Title: yumC (Ferredoxin--NADP reductase 2), Bacillus subtilis

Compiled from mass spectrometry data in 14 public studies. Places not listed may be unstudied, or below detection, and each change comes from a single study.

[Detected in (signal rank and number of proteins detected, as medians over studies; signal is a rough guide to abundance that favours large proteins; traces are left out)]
• pellicle biofilm	#130 of 2500 (1 study)
• cultured cells	#110 of 1600 (8 studies, middle half 89 to 140)
• spores and germinating cells	#130 of 1500 (1 study)
• spores	#230 of 1500 (2 studies, 200 to 250)

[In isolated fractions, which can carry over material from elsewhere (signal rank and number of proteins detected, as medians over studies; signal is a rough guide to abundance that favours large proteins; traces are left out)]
• cultured cells, soluble fraction	#110 of 1700 (1 study)
• cultured cells, cytosol	#130 of 930 (2 studies, 72 to 200)